**Sus scrofa XP_020923940.1 – erythrocyte band 7 integral membrane protein**

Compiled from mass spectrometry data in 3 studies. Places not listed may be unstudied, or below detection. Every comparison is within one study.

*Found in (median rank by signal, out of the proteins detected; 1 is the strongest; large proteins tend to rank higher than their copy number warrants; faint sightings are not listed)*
• muscle satellite cells: rank 640 of 2700 (1 study)
• skeletal muscle (thigh): rank 900 of 1700 (1 study)
• heart: rank 900 of 1700 (1 study)
• skeletal muscle: rank 1300 of 2100 (1 study)

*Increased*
• satellite cells isolated from skeletal muscle of 3-day-old pigs and expanded in culture; differentiated vs proliferating, DMD: 1.6-fold (n=4)